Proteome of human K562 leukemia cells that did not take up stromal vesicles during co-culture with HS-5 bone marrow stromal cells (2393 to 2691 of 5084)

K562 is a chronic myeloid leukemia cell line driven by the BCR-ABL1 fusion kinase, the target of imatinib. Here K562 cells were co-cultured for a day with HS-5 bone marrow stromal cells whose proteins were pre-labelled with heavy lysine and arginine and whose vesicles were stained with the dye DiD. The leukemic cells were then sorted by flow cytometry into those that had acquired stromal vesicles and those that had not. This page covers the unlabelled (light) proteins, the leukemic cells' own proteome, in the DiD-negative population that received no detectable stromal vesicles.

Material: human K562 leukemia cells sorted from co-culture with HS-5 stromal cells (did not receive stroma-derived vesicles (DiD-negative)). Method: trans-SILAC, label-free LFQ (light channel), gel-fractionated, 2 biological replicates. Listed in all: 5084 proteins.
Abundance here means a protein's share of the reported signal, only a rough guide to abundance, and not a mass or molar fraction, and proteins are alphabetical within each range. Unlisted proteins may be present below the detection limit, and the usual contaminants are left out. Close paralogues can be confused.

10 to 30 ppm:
- ABL1
- ACP1
- ACSF3
- ACSS2
- ACTR1B
- ADNP
- ADPGK
- ADRM1
- AK3
- ALDH1A1
- ALG2
- ALG6
- ALG8
- ANAPC4
- ANXA4
- APMAP
- APOBEC3B
- APOE
- ARFIP1
- ARMC1
- ARPC5
- ARPC5L
- ASCC1
- ATM
- ATP11B
- ATP11C
- ATP6V1D
- BABAM1
- BAG5
- BAX
- BCAT2
- BOLA2
- BPTF
- BRCC3
- BTAF1
- CAPG
- CASP9
- CBX1
- CCDC88A
- CDIPT
- CENPV
- CEP170
- CFAP298
- CHMP2A
- CIAO1
- COG8
- COX7A2L
- COX7C
- CSNK1D/CSNK1E
- CTSH
- CTSZ
- CUTA
- CYBC1
- CYP20A1
- DDX28
- DDX60L
- DFFA
- DHODH
- DMD
- DNAJA3
- DNAJC13
- DPM3
- DSTN
- EHD4
- EHHADH
- EIPR1
- ELP6
- EMC2
- EMC3
- ENDOG
- EPN1
- ERCC6L
- EXOSC1
- EXOSC5
- EXOSC7
- FABP5
- FAM114A2
- FAT1
- FECH
- FLAD1
- FPGS
- FRG1
- FYCO1
- GALK2
- GALNT1
- GATB
- GCDH
- GCLM
- GDI1
- GGCT
- GLG1
- GNB1L
- GNL3L
- GPN1
- GTF2F2
- HACL1
- HAUS4
- HDAC6
- HELZ
- HIGD1A
- HLTF
- HMGA1
- HMGB2
- HSDL2
- HTATIP2
- IDI1
- IFT25
- ILKAP
- IMPA1
- INPP5B
- INPPL1
- IRAK4
- ISG20L2
- ISOC2
- ITCH
- ITGAV
- ITGB6
- ITPR3
- JMJD6
- KAT7
- KDM2A
- KIF1B
- KTN1
- LCORL
- LDB1
- LIMS1
- LMAN2L
- LPCAT1
- LPCAT2
- LSM12
- LTV1
- MAEA
- MAGEB2
- MAGEC1
- MAGED2
- MAIP1
- MAP3K20
- MCM3AP
- ME1
- MEAK7
- MED1
- MED14
- MED24
- MFSD10
- MKRN2
- MLST8
- MMS22L
- MMUT
- MRPL18
- MRPL45
- MRPL49
- MRPS14
- MRPS16
- MRPS18B
- MRPS30
- MRPS6
- MYL4
- NADK2
- NARS2
- NDRG3
- NDUFA8
- NDUFAF2
- NDUFAF3
- NDUFAF4
- NDUFS8
- NEMP1
- NOM1
- NPTN
- NRAS
- NSFL1C
- NT5C3A
- NUDCD2
- NUDT16L1
- NUDT4
- NUP153
- NVL
- OARD1
- ODR4
- PAAF1
- PDPR
- PEPD
- PEX11B
- PFKFB2
- PGP
- PHKB
- PIN4
- PLPBP
- PLXNA1
- PNN
- POLR2G
- POLR3B
- POLR3C
- POLR3E
- PPIE
- PPP1R8
- PREPL
- PRKRA
- PSMF1
- PTGES2
- PTP4A2
- QPCTL
- QRSL1
- RAB31
- RABGGTB
- RAC2
- RAD21
- RALA
- RBM27
- RBM34
- RBM8A
- REEP4
- RFX1
- RIDA
- RNASEH2B
- RNF2
- RNF20
- RPA3
- RPP40
- RPRD1B
- RPS27L
- RPS28
- RPTOR
- SAR1B
- SCAMP4
- SELENOI
- SEMA4C
- SEPTIN6
- SEPTIN8
- SFXN4
- SH3GL1
- SHPK
- SHPRH
- SLC20A1
- SLC27A4
- SLC30A5
- SLC30A6
- SLC38A1
- SLC4A2
- SLC6A6
- SLK
- SMAP2
- SMARCD1
- SNX27
- SORD
- SPAST
- SREK1
- SRRM1
- STAMBP
- STING1
- STMN1
- STON2
- STRIP1
- SUGP2
- SUZ12
- SYAP1
- SYNGAP1
- TAF6L
- TARBP1
- TGFBRAP1
- TIMM17A
- TKFC
- TMEM161A
- TMEM192
- TMEM63B
- TMEM87A
- TMTC3
- TOMM6
- TOP3B
- TOR1A
- TOR1B
- TOR4A
- TRIM27
- TRIM4
- TTC1
- TUBGCP3
- TUBGCP4
- TUSC3
- TXNRD2
- UBAC1
- UBE2G2
- UBE2T
- UBL4A
- UBXN1
- UGDH
- UQCC1
- USP11
- UTP3
- VAPB
- VPS51
- VRK2
- WDR26
- WDR48
- WDR6
- WDR74
- WRN
- XPR1
- YOD1
- YTHDC1
- ZMYND8